Title: HexCer 37:0;O3

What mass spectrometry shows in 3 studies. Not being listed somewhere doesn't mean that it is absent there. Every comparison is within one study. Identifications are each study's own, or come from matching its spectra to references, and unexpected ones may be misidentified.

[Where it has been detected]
- basal ganglia (Mus musculus)	2 studies
- cerebellum (Mus musculus)	2 studies
- cerebral cortex (Mus musculus)	2 studies
- hippocampus (Mus musculus)	2 studies
- hypothalamus (Mus musculus)	2 studies
- medulla (Mus musculus)	2 studies
- midbrain (Mus musculus)	2 studies
- olfactory bulb (Mus musculus)	2 studies
- pons (Mus musculus)	2 studies
- thalamus (Mus musculus)	2 studies
- feces (Mus musculus)	1 study